== Danio rerio pitpnb, Phosphatidylinositol transfer protein beta isoform [F1QRW4] ==

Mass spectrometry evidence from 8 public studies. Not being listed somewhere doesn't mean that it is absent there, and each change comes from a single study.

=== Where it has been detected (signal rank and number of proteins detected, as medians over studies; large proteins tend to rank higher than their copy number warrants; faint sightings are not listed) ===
* liver: no. 1300 of 5200 (1 study)
* sperm: no. 1300 of 4700 (1 study)
* larva: no. 690 of 1300 (1 study)
* endothelial cells: no. 940 of 2000 (1 study)
* eye: no. 1100 of 2700 (1 study)
* ventricle: no. 1600 of 5000 (1 study)
* atrium: no. 1800 of 5300 (1 study)
* larval trunk: no. 1900 of 5700 (1 study)
* PAC2 cells: no. 2900 of 6400 (1 study)